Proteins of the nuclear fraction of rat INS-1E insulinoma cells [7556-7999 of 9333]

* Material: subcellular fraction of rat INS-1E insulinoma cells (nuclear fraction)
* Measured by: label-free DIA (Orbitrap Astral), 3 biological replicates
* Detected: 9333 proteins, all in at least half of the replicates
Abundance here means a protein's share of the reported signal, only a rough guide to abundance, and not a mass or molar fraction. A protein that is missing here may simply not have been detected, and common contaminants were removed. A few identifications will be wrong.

Rank,Gene,Description,Amount (ppm),Detected in
7556,Dock9,Dedicator of cytokinesis 9,1.4,3/3
7557,Cpped1,Serine/threonine-protein phosphatase CPPED1,1.4,2/3
7558,Dynlt3,Dynein light chain Tctex-type 3,1.4,3/3
7559,Kxd1,KxDL motif-containing protein 1,1.4,3/3
7560,Fnta,Protein farnesyltransferase/geranylgeranyltransferase type-1 subunit alpha,1.4,3/3
7561,Gprasp3,G protein-coupled receptor associated sorting protein 3,1.4,3/3
7562,Cdc34,"Cell division cycle 34, ubiqiutin conjugating enzyme",1.4,3/3
7563,Tigar,"Fructose-2,6-bisphosphatase TIGAR",1.4,3/3
7564,Spag7,Sperm associated antigen 7,1.4,3/3
7565,Haus6,HAUS augmin like complex subunit 6,1.4,3/3
7566,Thnsl2,Threonine synthase-like 2,1.4,2/3
7567,Map4k2,Mitogen-activated protein kinase kinase kinase kinase,1.4,3/3
7568,Map4k5,Mitogen-activated protein kinase kinase kinase kinase,1.3,3/3
7569,Fam177a1,"Family with sequence similarity 177, member A1",1.3,3/3
7570,Kdelr3,ER lumen protein-retaining receptor,1.3,3/3
7571,Ube2r2,Ubiquitin-conjugating enzyme E2R 2,1.3,3/3
7572,Efhc1,EF-hand domain containing 1,1.3,3/3
7573,Arhgap39,Rho GTPase-activating protein 39,1.3,3/3
7574,Gpsm2,G-protein signaling modulator 2,1.3,3/3
7575,Prpf39,Pre-mRNA-processing factor 39,1.3,3/3
7576,Tbc1d24,TBC1 domain family member 24,1.3,2/3
7577,Eme1,Structure-specific endonuclease subunit EME1,1.3,3/3
7578,Gpn3,GPN-loop GTPase 3,1.3,3/3
7579,Scrn3,Secernin 3,1.3,2/3
7580,Brf1,B-related factor 1,1.3,3/3
7581,Unc13a,Unc-13 homolog A,1.3,3/3
7582,Zfp341,Zinc finger protein 341,1.3,3/3
7583,B3galt4,Hexosyltransferase,1.3,3/3
7584,Ankrd27,Ankyrin repeat domain 27,1.3,3/3
7585,Dennd4b,DENN domain containing 4B,1.3,3/3
7586,Tcaim,"T cell activation inhibitor, mitochondrial",1.3,3/3
7587,Nadk,NAD kinase,1.3,2/3
7588,Tmem200a,Transmembrane protein 200A,1.3,3/3
7589,Ado,2-aminoethanethiol dioxygenase,1.3,3/3
7590,Gng10,Guanine nucleotide-binding protein subunit gamma,1.3,3/3
7591,Mier3,MIER family member 3,1.3,3/3
7592,Pip5k1b,Phosphatidylinositol 4-phosphate 5-kinase type-1 beta,1.3,3/3
7593,Paqr3,Progestin and adipoQ receptor family member 3,1.3,3/3
7594,Rnft1,E3 ubiquitin-protein ligase RNFT1,1.3,3/3
7595,Hivep1,HIVEP zinc finger 1,1.3,3/3
7596,Cpa2,Carboxypeptidase A4,1.3,3/3
7597,Eaf1,ELL associated factor 1,1.3,3/3
7598,Zfp1007l2,Zinc finger protein 1007 like 2,1.3,3/3
7599,Tab2,TGF-beta-activated kinase 1 and MAP3K7-binding protein 2,1.3,3/3
7600,Apip,Methylthioribulose-1-phosphate dehydratase,1.3,2/3
7601,Btbd9,BTB/POZ domain-containing protein 9,1.3,3/3
7602,Mertk,Tyrosine-protein kinase Mer,1.3,3/3
7603,Slc2a5,"Solute carrier family 2, facilitated glucose transporter member 5",1.3,3/3
7604,Ephb6,Ephrin type-B receptor 6,1.3,3/3
7605,Fam135b,"Family with sequence similarity 135, member B",1.3,3/3
7606,Ap4s1,AP complex subunit sigma,1.3,3/3
7607,Smyd3,Histone-lysine N-methyltransferase SMYD3,1.3,3/3
7608,Ikbkg,NF-kappa-B essential modulator,1.3,3/3
7609,Zfp583,Zinc finger protein 583,1.3,3/3
7610,Zdhhc6,Palmitoyltransferase,1.3,3/3
7611,Khdc4,KH homology domain-containing protein 4,1.3,3/3
7612,Scrt2,Scratch family transcriptional repressor 2,1.3,3/3
7613,Qser1,Glutamine and serine rich 1,1.3,3/3
7614,Fmod,Fibromodulin,1.3,3/3
7615,Cisd3,CDGSH iron sulfur domain 3,1.3,3/3
7616,Tsen15,tRNA-splicing endonuclease subunit SEN15,1.3,3/3
7617,Ssh1,protein-serine/threonine phosphatase,1.3,3/3
7618,Micall2,MICAL-like 2,1.3,3/3
7619,Ephx2,Bifunctional epoxide hydrolase 2,1.3,3/3
7620,Mapk7,Mitogen-activated protein kinase,1.3,2/3
7621,Pias4,E3 SUMO-protein ligase PIAS4,1.3,3/3
7622,Cdr2l,Cerebellar degeneration-related protein 2-like,1.3,3/3
7623,Tp53inp2,Tumor protein p53 inducible nuclear protein 2,1.3,3/3
7624,Ikbip,Inhibitor of nuclear factor kappa-B kinase-interacting protein,1.3,3/3
7625,Ube2d2,Ubiquitin-conjugating enzyme E2 D2,1.3,2/3
7626,Atg9a,Autophagy-related protein 9A,1.3,3/3
7627,Dus1l,tRNA-dihydrouridine(16/17) synthase,1.3,3/3
7628,Chek2,Serine/threonine-protein kinase Chk2,1.3,3/3
7629,Kcnd3,A-type voltage-gated potassium channel KCND3,1.3,3/3
7630,Naf1,H/ACA ribonucleoprotein complex non-core subunit NAF1,1.3,3/3
7631,Tsr2,Pre-rRNA-processing protein TSR2 homolog,1.3,3/3
7632,Agtpbp1,Cytosolic carboxypeptidase 1,1.3,3/3
7633,Gpalpp1,GPALPP motifs-containing protein 1,1.3,3/3
7634,Sepsecs,O-phosphoseryl-tRNA(Sec) selenium transferase,1.3,2/3
7635,Sting1,Stimulator of interferon genes protein,1.3,3/3
7636,Dna2,DNA replication ATP-dependent helicase/nuclease,1.3,3/3
7637,Tbxas1,Thromboxane-A synthase,1.3,2/3
7638,Eya3,Eyes absent homolog,1.3,3/3
7639,Mad2l2,Mitotic spindle assembly checkpoint protein MAD2B,1.3,3/3
7640,Hps6,BLOC-2 complex member HPS6,1.3,3/3
7641,Srgap1,SLIT-ROBO Rho GTPase-activating protein 1,1.3,3/3
7642,Sirt1,NAD-dependent protein deacetylase sirtuin-1,1.3,3/3
7643,Sanbr,SANT and BTB domain regulator of class switch recombination,1.3,3/3
7644,Tspan14,Tetraspanin,1.3,3/3
7645,Fnbp1,Formin-binding protein 1,1.3,3/3
7646,Fzd6,Frizzled-6,1.3,3/3
7647,Etv1,ETS variant transcription factor 1,1.3,3/3
7648,Nkx6-1,Homeobox protein Nkx-6.1,1.3,3/3
7649,Klf10,Krueppel-like factor 10,1.3,3/3
7650,Mpv17l2,MPV17 mitochondrial inner membrane protein like 2,1.3,3/3
7651,Scube1,"Signal peptide, CUB domain and EGF like domain containing 1",1.3,3/3
7652,Def8,Differentially expressed in FDCP 8 homolog,1.3,3/3
7653,Ccdc187,Coiled-coil domain containing 187,1.3,3/3
7654,Pou2f1,POU domain protein,1.3,3/3
7655,Raph1,Ras association (RalGDS/AF-6) and pleckstrin homology domains 1,1.3,3/3
7656,Ubl7,Ubiquitin-like 7,1.3,3/3
7657,Lrig1,Leucine-rich repeats and immunoglobulin-like domains 1,1.3,3/3
7658,Lrsam1,E3 ubiquitin-protein ligase LRSAM1,1.3,3/3
7659,Atg4b,Cysteine protease ATG4B,1.3,2/3
7660,Stbd1,Starch-binding domain-containing protein 1,1.3,3/3
7661,Rtn2,Reticulon-2,1.3,3/3
7662,Commd8,COMM domain containing 8,1.3,3/3
7663,Bag1,BAG family molecular chaperone regulator 1,1.3,3/3
7664,Hdx,Highly divergent homeobox,1.3,3/3
7665,Pgghg,Protein-glucosylgalactosylhydroxylysine glucosidase,1.2,3/3
7666,Arel1,Apoptosis-resistant E3 ubiquitin protein ligase 1,1.2,3/3
7667,Rabggtb,Geranylgeranyl transferase type-2 subunit beta,1.2,3/3
7668,Mbd6,Methyl-CpG binding domain protein 6,1.2,3/3
7669,Klhdc8b,Kelch domain-containing protein 8B,1.2,3/3
7670,Garre1,Granule associated Rac and RHOG effector 1,1.2,3/3
7671,Tmem242,Transmembrane protein 242,1.2,3/3
7672,Mis18bp1,Mis18-binding protein 1,1.2,3/3
7673,Srr,Serine racemase,1.2,2/3
7674,Cenpk,Centromere protein K,1.2,3/3
7675,Rhbdl3,Rhomboid-related protein 3,1.2,3/3
7676,Tor4a,Torsin-4A,1.2,3/3
7677,Zfp36l2,mRNA decay activator protein ZFP36,1.2,3/3
7678,Snx14,Sorting nexin 14,1.2,3/3
7679,Poll,DNA polymerase lambda,1.2,3/3
7680,Tcp11l1,T-complex 11 like 1,1.2,3/3
7681,Atg16l1,Autophagy-related protein 16-1,1.2,3/3
7682,Tgfbr1,TGF-beta receptor type-1,1.2,3/3
7683,Trim44,Tripartite motif-containing protein 44,1.2,3/3
7684,Rab13,Ras-related protein Rab-13,1.2,3/3
7685,Lrrc42,Leucine-rich repeat-containing protein 42,1.2,2/3
7686,Zmat3,Zinc finger matrin-type protein 3,1.2,3/3
7687,Pex12,Peroxisome assembly protein 12,1.2,3/3
7688,Galnt3,Polypeptide N-acetylgalactosaminyltransferase,1.2,3/3
7689,Gck,Hexokinase-4,1.2,3/3
7690,Tsc1,Hamartin,1.2,3/3
7691,Lyrm7,Complex III assembly factor LYRM7,1.2,3/3
7692,Sema3c,Semaphorin-3C,1.2,3/3
7693,Gpd1l,Glycerol-3-phosphate dehydrogenase,1.2,3/3
7694,Elp4,Elongator complex protein 4,1.2,3/3
7695,Nrxn2,Neurexin-2,1.2,3/3
7696,Ciao3,Cytosolic iron-sulfur assembly component 3,1.2,3/3
7697,Slc2a8,"Solute carrier family 2, facilitated glucose transporter member 8",1.2,3/3
7698,Tbcd,Tubulin-specific chaperone D,1.2,3/3
7699,Tbc1d12,TBC1 domain family member 12,1.2,3/3
7700,Anapc11,Anaphase-promoting complex subunit 11,1.2,3/3
7701,Kti12,Protein KTI12 homolog,1.2,3/3
7702,Gxylt2,"UDP-D-xylose:beta-D-glucoside alpha-1,3-D-xylosyltransferase",1.2,3/3
7703,Hunk,Hormonally up-regulated neu tumor-associated kinase,1.2,3/3
7704,N4bp2l1,NEDD4 binding protein 2-like 1,1.2,3/3
7705,Dpy19l4,Dpy-19 like 4,1.2,3/3
7706,Tmem230,Transmembrane protein 230,1.2,3/3
7707,H6pd,GDH/6PGL endoplasmic bifunctional protein,1.2,3/3
7708,Shisa6,Shisa family member 6,1.2,3/3
7709,Gid4,GID complex subunit 4,1.2,3/3
7710,Prodh,Proline dehydrogenase,1.2,3/3
7711,Arhgap27,Rho GTPase activating protein 27,1.2,3/3
7712,Sike1,Suppressor of IKBKE 1,1.2,3/3
7713,Brsk1,Serine/threonine-protein kinase BRSK1,1.2,3/3
7714,Stard13,StAR-related lipid transfer domain containing 13,1.2,3/3
7715,Adam9,ADAM metallopeptidase domain 9,1.2,3/3
7716,Tbpl1,TATA box-binding protein-like 1,1.2,3/3
7717,Sts,Steryl-sulfatase,1.2,3/3
7718,Vav2,Vav guanine nucleotide exchange factor 2,1.2,3/3
7719,Fastk,Fas-activated serine/threonine kinase,1.2,3/3
7720,Cryzl2,Quinone oxidoreductase-like protein 2,1.2,2/3
7721,Gtpbp10,GTP-binding protein 10,1.2,3/3
7722,LOC120094816,Zinc finger protein 1007 like 1,1.2,3/3
7723,Tom1l1,TOM1-like protein 1,1.2,3/3
7724,Magee1,Melanoma-associated antigen E1,1.2,3/3
7725,Hs6st2,Heparan-sulfate 6-O-sulfotransferase,1.2,3/3
7726,Amacr,Alpha-methylacyl-CoA racemase,1.2,3/3
7727,Aven,Apoptosis and caspase activation inhibitor,1.2,3/3
7728,P2ry1,P2Y purinoceptor 1,1.2,3/3
7729,Cbl,E3 ubiquitin-protein ligase CBL,1.2,3/3
7730,Rimoc1,RAB7A interacting MON1-CCZ1 complex subunit 1,1.2,3/3
7731,Grhpr,Glyoxylate reductase/hydroxypyruvate reductase,1.2,3/3
7732,Zbtb38,Zinc finger and BTB domain-containing protein 38,1.2,3/3
7733,Fam151b,"Family with sequence similarity 151, member B",1.2,2/3
7734,Sult2b1,Sulfotransferase 2B1,1.2,3/3
7735,Tmem115,Transmembrane protein 115,1.2,3/3
7736,Syt1,Synaptotagmin-1,1.2,3/3
7737,Psmd10,26S proteasome non-ATPase regulatory subunit 10,1.2,3/3
7738,Cpeb1,Cytoplasmic polyadenylation element-binding protein 1,1.2,3/3
7739,Zkscan4,Zinc finger protein 307,1.2,3/3
7740,B4galnt1,"Beta-1,4 N-acetylgalactosaminyltransferase 1",1.2,3/3
7741,Ccnt2,Cyclin T2,1.2,3/3
7742,Cobll1,Cordon-bleu WH2 repeat protein-like 1,1.2,3/3
7743,Clspn,Claspin,1.2,3/3
7744,Ostm1,Osteoclastogenesis associated transmembrane protein 1,1.2,3/3
7745,Abtb1,Ankyrin repeat and BTB/POZ domain-containing protein 1,1.2,3/3
7746,Igfbp4,Insulin-like growth factor-binding protein 4,1.2,3/3
7747,Chrd,Chordin,1.2,3/3
7748,Tbc1d22b,TBC domain-containing protein,1.2,3/3
7749,Bex2,Protein BEX2,1.2,3/3
7750,Ap5m1,AP-5 complex subunit mu-1,1.2,3/3
7751,Abi2,Abl-interactor 2,1.2,3/3
7752,Zfp704,Zinc finger protein 704,1.2,3/3
7753,Chmp7,Charged multivesicular body protein 7,1.2,3/3
7754,Rab43,Ras-related protein Rab-43,1.2,3/3
7755,Zfp398,Zinc finger protein 398,1.2,3/3
7756,Etnk1,ethanolamine kinase,1.2,2/3
7757,Tulp4,Tubby-related protein 4,1.2,3/3
7758,Timm8b,Mitochondrial import inner membrane translocase subunit Tim8 B,1.2,3/3
7759,Txndc17,Thioredoxin domain-containing protein 17,1.2,3/3
7760,Kiaa1958,KIAA1958 homolog,1.2,3/3
7761,Spa17,Sperm surface protein Sp17,1.2,3/3
7762,Ncoa6,Nuclear receptor coactivator 6,1.2,3/3
7763,Bicdl1,BICD family like cargo adaptor 1,1.2,3/3
7764,Mix23,Protein MIX23,1.2,3/3
7765,Nuf2,Kinetochore protein Nuf2,1.2,3/3
7766,Kcnj6,G protein-activated inward rectifier potassium channel 2,1.2,3/3
7767,Fnip1,Folliculin interacting protein 1,1.2,3/3
7768,Cxxc4,CXXC-type zinc finger protein 4,1.2,3/3
7769,Nudt13,"NAD(P)H pyrophosphatase NUDT13, mitochondrial",1.2,3/3
7770,Llgl1,Lethal(2) giant larvae protein homolog 1,1.1,3/3
7771,Bnip3l,BCL2 interacting protein 3 like,1.1,3/3
7772,Cracdl,CRACD like,1.1,3/3
7773,Top1mt,"DNA topoisomerase I, mitochondrial",1.1,3/3
7774,Iqce,IQ motif containing E,1.1,3/3
7775,Naaa,N-acylethanolamine-hydrolyzing acid amidase,1.1,3/3
7776,Enox2,Ecto-NOX disulfide-thiol exchanger 2,1.1,3/3
7777,Ttpal,Alpha tocopherol transfer protein like,1.1,3/3
7778,Bbs10,Bardet-Biedl syndrome 10,1.1,3/3
7779,Acyp1,acylphosphatase,1.1,3/3
7780,Il1rap,Interleukin-1 receptor accessory protein,1.1,3/3
7781,Atn1,Atrophin 1,1.1,3/3
7782,Tpgs2,Tubulin polyglutamylase complex subunit 2,1.1,3/3
7783,Hint3,Adenosine 5'-monophosphoramidase HINT3,1.1,3/3
7784,Cenpm,Centromere protein M,1.1,3/3
7785,Hmx1,H6 family homeobox 1,1.1,3/3
7786,Sik2,non-specific serine/threonine protein kinase,1.1,3/3
7787,Nemp1,Signal transducer and activator of transcription,1.1,3/3
7788,Gpatch3,G patch domain containing 3,1.1,3/3
7789,Ube2q1,E2 ubiquitin-conjugating enzyme,1.1,3/3
7790,Dpcd,Protein DPCD,1.1,3/3
7791,Dtx3,E3 ubiquitin-protein ligase,1.1,3/3
7792,Prlr,Prolactin receptor,1.1,3/3
7793,Usp8,Ubiquitin carboxyl-terminal hydrolase 8,1.1,3/3
7794,Tbc1d10a,"TBC1 domain family, member 10a",1.1,3/3
7795,Ppp4r1,Serine/threonine-protein phosphatase 4 regulatory subunit 1,1.1,3/3
7796,Myo1a,Unconventional myosin-Ia,1.1,3/3
7797,Mical2,[F-actin]-monooxygenase MICAL2,1.1,3/3
7798,Prorp,Mitochondrial ribonuclease P catalytic subunit,1.1,3/3
7799,Usp35,ubiquitinyl hydrolase 1,1.1,3/3
7800,Rpusd3,RNA pseudouridine synthase D3,1.1,3/3
7801,Gpr180,G protein-coupled receptor 180,1.1,3/3
7802,Pip5k1a,Phosphatidylinositol 4-phosphate 5-kinase type-1 alpha,1.1,3/3
7803,Glce,heparosan-N-sulfate-glucuronate 5-epimerase,1.1,3/3
7804,B4galt2,"Beta-1,4-galactosyltransferase",1.1,3/3
7805,Lama5,Laminin subunit alpha 5,1.1,3/3
7806,Ankrd46,Ankyrin repeat domain-containing protein 46,1.1,3/3
7807,Haus2,HAUS augmin like complex subunit 2,1.1,3/3
7808,Slc35d1,Solute carrier family 35 member D1,1.1,3/3
7809,Gpatch2,G patch domain containing 2,1.1,3/3
7810,Q7TPL1,Ac1-163,1.1,3/3
7811,Cfap36,Cilia- and flagella-associated protein 36,1.1,2/3
7812,Uqcc4,Ubiquinol-cytochrome c reductase complex assembly factor 4,1.1,3/3
7813,Ldhb,L-lactate dehydrogenase B chain,1.1,3/3
7814,Rgp1,"RGP1 homolog, RAB6A GEF complex partner 1",1.1,3/3
7815,Gbp7,Guanylate binding protein 7,1.1,2/3
7816,Armc9,LisH domain-containing protein ARMC9,1.1,3/3
7817,Nipal2,NIPA-like domain containing 2,1.1,3/3
7818,Agrn,Agrin,1.1,3/3
7819,Repin1,DNA-binding protein REPIN1,1.1,3/3
7820,F13b,Coagulation factor XIII B chain,1.1,3/3
7821,Mrtfb,Myocardin related transcription factor B,1.1,2/3
7822,Lingo1,Leucine rich repeat and Ig domain containing 1,1.1,3/3
7823,Kbtbd4,Kelch repeat and BTB domain containing 4,1.1,3/3
7824,Ube2c,Ubiquitin-conjugating enzyme E2 C,1.1,2/3
7825,Glyctk,Glycerate kinase,1.1,2/3
7826,Ube2s,Ubiquitin-conjugating enzyme E2 S,1.1,2/3
7827,Fdx1,"Adrenodoxin, mitochondrial",1.1,2/3
7828,Plekhf2,Pleckstrin homology domain-containing family F member 2,1.1,2/3
7829,Homer3,Homer protein homolog 3,1.1,3/3
7830,Rnf126,RING-type E3 ubiquitin transferase,1.1,3/3
7831,Zfp81,Zinc finger protein 81,1.1,3/3
7832,Ttc39a,Tetratricopeptide repeat domain 39A,1.1,3/3
7833,Armt1,Damage-control phosphatase ARMT1,1.1,2/3
7834,Dtnbp1,Dysbindin,1.1,3/3
7835,Mob2,MOB kinase activator 2,1.1,3/3
7836,Pgbd5,PiggyBac transposable element derived 5,1.1,3/3
7837,Smim24,Small integral membrane protein 24,1.1,3/3
7838,Zfp746,Zinc finger protein 746,1.1,3/3
7839,Zfp330,Zinc finger protein 330,1.1,3/3
7840,Ccdc115,Vacuolar ATPase assembly protein VMA22,1.1,3/3
7841,Mmp24,Matrix metalloproteinase-24,1.1,3/3
7842,Elmo3,Engulfment and cell motility protein 3,1.1,3/3
7843,Kif3c,Kinesin-like protein KIF3C,1.1,3/3
7844,Pmvk,Phosphomevalonate kinase,1.1,2/3
7845,A0ABK0LR25,Uncharacterized protein,1.1,3/3
7846,Acvr1,Activin receptor type-1,1.1,3/3
7847,Nfib,Nuclear factor 1,1.1,3/3
7848,Ugdh,UDP-glucose 6-dehydrogenase,1.1,3/3
7849,Pank4,4'-phosphopantetheine phosphatase,1.1,2/3
7850,Elp6,Elongator complex protein 6,1.1,3/3
7851,Prkca,Protein kinase C alpha type,1.1,3/3
7852,Snrnp25,Small nuclear ribonucleoprotein U11/U12 subunit 25,1.1,3/3
7853,Sfxn2,Sidoreflexin,1.1,3/3
7854,Klhl13,Kelch-like family member 13,1.1,3/3
7855,Larp1b,La ribonucleoprotein 1B,1.1,3/3
7856,Gemin2,Gem-associated protein 2,1.1,3/3
7857,Cox18,Cytochrome c oxidase assembly factor COX18,1.1,3/3
7858,Socs7,Suppressor of cytokine signaling 7,1.1,3/3
7859,Gpat4,Glycerol-3-phosphate acyltransferase 4,1.1,3/3
7860,Metrnl,Meteorin-like protein,1.1,3/3
7861,Zfp329,Zinc finger protein 329,1.1,3/3
7862,Gnptab,N-acetylglucosamine-1-phosphate transferase subunits alpha and beta,1.1,3/3
7863,Dnaaf5,"Dynein, axonemal, assembly factor 5",1.1,3/3
7864,Cluap1,Clusterin-associated protein 1,1.1,3/3
7865,Cgn,Cingulin,1.1,3/3
7866,Mtr,Methionine synthase,1.1,3/3
7867,Cdh6,Cadherin-6,1.1,3/3
7868,Mtrf1,Mitochondrial translation release factor 1,1.1,3/3
7869,Pigb,Mannosyltransferase,1.1,3/3
7870,Cenph,Centromere protein H,1.1,3/3
7871,Iqcc,IQ motif containing C,1.1,3/3
7872,Cacnb1,Voltage-dependent L-type calcium channel subunit beta-1,1.1,3/3
7873,Nradd,Death domain-containing membrane protein NRADD,1.1,3/3
7874,Mettl13,eEF1A lysine and N-terminal methyltransferase,1.1,3/3
7875,Zfp623,Zinc finger protein 623,1.1,3/3
7876,Cdc37l1,Hsp90 co-chaperone Cdc37-like 1,1.1,3/3
7877,Chst10,Carbohydrate sulfotransferase 10,1.1,3/3
7878,Niban1,Protein Niban 1,1.1,3/3
7879,Espl1,separase,1.1,3/3
7880,Wsb2,WD repeat and SOCS box-containing 2,1.1,3/3
7881,Scrn2,Secernin-2,1.1,2/3
7882,Dcun1d3,DCN1-like protein 3,1.1,3/3
7883,Abcb10,"ATP-binding cassette sub-family B member 10, mitochondrial",1.1,3/3
7884,Myo9a,Unconventional myosin-IXa,1.1,3/3
7885,Leng1,Leukocyte receptor cluster member 1,1.1,3/3
7886,Clic2,Chloride intracellular channel protein 2,1.1,3/3
7887,Alg9,Mannosyltransferase,1.1,3/3
7888,Evl,Ena/VASP-like protein,1.1,3/3
7889,Lin37,Lin-37 DREAM MuvB core complex component,1.1,3/3
7890,Nhlrc1,E3 ubiquitin-protein ligase NHLRC1,1.1,3/3
7891,Rbis,Ribosomal biogenesis factor,1.1,3/3
7892,Nfatc3,"Nuclear factor of activated T-cells, cytoplasmic 3",1.1,3/3
7893,Tedc1,Tubulin epsilon and delta complex 1,1.1,3/3
7894,Zfp688,Zinc finger protein 688,1.1,3/3
7895,Fbf1,Fas binding factor 1,1.1,3/3
7896,A0ABK0M5Q1,Lamina-associated polypeptide 2 alpha C-terminal domain-containing protein,1,3/3
7897,Ccdc9b,Coiled-coil domain containing 9B,1,3/3
7898,Car10,Carbonic anhydrase-related protein 10,1,3/3
7899,Cep192,SEH1-like nucleoporin,1,3/3
7900,Alad,Delta-aminolevulinic acid dehydratase,1,2/3
7901,Prtfdc1,Phosphoribosyl transferase domain containing 1,1,3/3
7902,Dnajc15,DnaJ heat shock protein family (Hsp40) member C15,1,3/3
7903,Aagab,Alpha- and gamma-adaptin-binding protein p34,1,3/3
7904,Slitrk5,"SLIT and NTRK-like family, member 5",1,3/3
7905,Alk,Tyrosine-protein kinase receptor,1,2/3
7906,Uprt,Uracil phosphoribosyltransferase homolog,1,3/3
7907,Sfr1,Swi5-dependent recombination DNA repair protein 1 homolog,1,3/3
7908,Gli4,GLI family zinc finger 4,1,3/3
7909,Tnk1,Non-receptor tyrosine-protein kinase TNK1,1,3/3
7910,Gfer,FAD-linked sulfhydryl oxidase ALR,1,3/3
7911,Dolpp1,Dolichyldiphosphatase,1,3/3
7912,Polr3d,RNA polymerase III subunit D,1,3/3
7913,Crlf2,Cytokine receptor-like factor 2,1,3/3
7914,Usp40,Ubiquitin carboxyl-terminal hydrolase 40,1,3/3
7915,Cenpa,Histone H3-like centromeric protein A,1,3/3
7916,Ireb2,Iron-responsive element-binding protein 2,1,3/3
7917,Creb3,cAMP responsive element binding protein 3,1,3/3
7918,Sox13,SRY-box transcription factor 13,1,3/3
7919,Stmn1,Stathmin,1,3/3
7920,Dlgap5,DLG associated protein 5,1,3/3
7921,Rpap1,RNA polymerase II-associated protein 1,1,2/3
7922,Otud7b,ubiquitinyl hydrolase 1,1,3/3
7923,Tmem135,Transmembrane protein 135,1,3/3
7924,Camkk1,Calcium/calmodulin-dependent protein kinase kinase 1,1,2/3
7925,Zc3h12c,Zinc finger CCCH type containing 12C,1,3/3
7926,Asphd2,Aspartate beta-hydroxylase domain-containing protein 2,1,3/3
7927,Invs,Inversin,1,3/3
7928,Tmem179b,Transmembrane protein 179B,1,3/3
7929,Zfp51l1,Zinc finger protein 51 like 1,1,3/3
7930,Socs2,Suppressor of cytokine signaling 2,1,3/3
7931,Gss,Glutathione synthetase,1,3/3
7932,Acadsb,"Short/branched chain specific acyl-CoA dehydrogenase, mitochondrial",1,3/3
7933,Ext1,Exostosin-1,1,3/3
7934,Polg,DNA polymerase subunit gamma-1,1,3/3
7935,Cops7b,COP9 signalosome subunit 7B,1,3/3
7936,Nab2,Ngfi-A binding protein 2,0.99,3/3
7937,Upf3a,"UPF3A, regulator of nonsense mediated mRNA decay",0.99,3/3
7938,Wdr54,WD repeat domain 54,0.99,2/3
7939,Supt3h,"SPT3 homolog, SAGA and STAGA complex component",0.99,3/3
7940,Nr2f1,"Nuclear receptor subfamily 2, group F, member 1",0.99,3/3
7941,Ino80e,INO80 complex subunit E,0.99,3/3
7942,St7,Suppressor of tumorigenicity 7 protein,0.99,3/3
7943,Msto1,Protein misato homolog 1,0.99,3/3
7944,Timm10b,Mitochondrial import inner membrane translocase subunit Tim10 B,0.98,3/3
7945,Otud6b,ubiquitinyl hydrolase 1,0.98,3/3
7946,Mastl,Serine/threonine-protein kinase greatwall,0.98,3/3
7947,Stk11ip,Serine/threonine-protein kinase 11-interacting protein,0.98,3/3
7948,Castor2,Cytosolic arginine sensor for mTORC1 subunit 2,0.98,2/3
7949,Csk,Tyrosine-protein kinase CSK,0.98,3/3
7950,Adi1,Acireductone dioxygenase,0.98,2/3
7951,Tmem47,Transmembrane protein 47,0.98,3/3
7952,Acad11,Acyl-CoA dehydrogenase family member 11,0.98,3/3
7953,Mvk,Mevalonate kinase,0.97,3/3
7954,Plppr1,Phospholipid phosphatase-related protein type 1,0.97,3/3
7955,Sesn1,Sestrin 1,0.97,3/3
7956,Kcna6,Potassium voltage-gated channel subfamily A member 6,0.97,3/3
7957,Acvr2a,Activin receptor type-2A,0.97,3/3
7958,Sc5d,Lathosterol oxidase,0.97,3/3
7959,Grb14,Growth factor receptor bound protein 14,0.97,3/3
7960,Dhdds,Alkyl transferase,0.97,3/3
7961,Ccne1,G1/S-specific cyclin-E1,0.97,3/3
7962,Papss2,3'-phosphoadenosine 5'-phosphosulfate synthase 2,0.97,2/3
7963,Mien1,Migration and invasion enhancer 1,0.97,3/3
7964,Crp,C-reactive protein,0.97,2/3
7965,G2,RIKEN cDNA D430041D05 gene like,0.97,3/3
7966,L1cam,L1 cell adhesion molecule,0.97,3/3
7967,Irgq,Immunity-related GTPase Q,0.97,3/3
7968,Dxo,Decapping and exoribonuclease protein,0.97,3/3
7969,Entpd4,Ectonucleoside triphosphate diphosphohydrolase 4,0.96,3/3
7970,Nicn1,"Nicolin 1, tubulin polyglutamylase complex subunit",0.96,3/3
7971,Cby1,Protein chibby homolog 1,0.96,3/3
7972,Lipt2,"Octanoyl-[acyl-carrier-protein]:protein N-octanoyltransferase LIPT2, mitochondrial",0.96,3/3
7973,Sv2c,Synaptic vesicle glycoprotein 2C,0.96,3/3
7974,Timp2,Metalloproteinase inhibitor 2,0.95,3/3
7975,Taf10,Transcription initiation factor TFIID subunit 10,0.95,3/3
7976,Plekhm3,Pleckstrin homology domain containing M3,0.95,3/3
7977,Nuak1,non-specific serine/threonine protein kinase,0.95,3/3
7978,N4bp3,Nedd4 binding protein 3,0.95,3/3
7979,Pde7a,Phosphodiesterase,0.95,3/3
7980,Edn1,Endothelin-1,0.95,3/3
7981,Per1,Period circadian protein homolog 1,0.95,3/3
7982,Zfp39,Zinc finger protein 39,0.95,3/3
7983,Nemp2,Nuclear envelope integral membrane protein 2,0.95,3/3
7984,Sowahc,Sosondowah ankyrin repeat domain family member C,0.95,3/3
7985,Adarb2,Double-stranded RNA-specific editase B2,0.95,3/3
7986,Ctdsp2,protein-serine/threonine phosphatase,0.95,2/3
7987,Psmc3ip,Homologous-pairing protein 2 homolog,0.95,2/3
7988,Ndst2,[heparan sulfate]-glucosamine N-sulfotransferase,0.95,3/3
7989,ENSRNOG00000066827,Zinc finger protein 431-like,0.94,3/3
7990,Mrm2,"rRNA methyltransferase 2, mitochondrial",0.94,3/3
7991,Ipo13,Importin-13,0.94,3/3
7992,Ift70a2,Intraflagellar transport protein 70A2,0.94,3/3
7993,Spata6,Spermatogenesis-associated protein 6,0.94,3/3
7994,Casp2,Caspase-2,0.94,3/3
7995,Rassf7,Ras association domain-containing protein 7,0.94,3/3
7996,Abca8,ATP binding cassette subfamily A member 8,0.94,3/3
7997,Rara,"Retinoic acid receptor, alpha",0.94,3/3
7998,Smim12,Small integral membrane protein 12,0.94,2/3
7999,Nudt7,Nudix hydrolase 7,0.94,3/3